== LDBPK_100940 – Peptidylprolyl isomerase in Leishmania donovani [E9BAD9] ==

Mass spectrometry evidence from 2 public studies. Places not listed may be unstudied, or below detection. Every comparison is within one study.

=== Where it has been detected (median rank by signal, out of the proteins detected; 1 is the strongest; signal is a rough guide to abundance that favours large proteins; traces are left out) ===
axenic amastigotes	#270 of 2500 (1 study)
cultured cells	#490 of 5800 (2 studies, 320 to 650)

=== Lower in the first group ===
24 h putrescine starvation vs putrescine-supplemented 0 h, in Leishmania donovani ornithine decarboxylase deletion (del-odc) promastigotes: 1.3x (n=3)
48 h putrescine starvation vs putrescine-supplemented 0 h, in Leishmania donovani ornithine decarboxylase deletion (del-odc) promastigotes: 1.7x (n=3)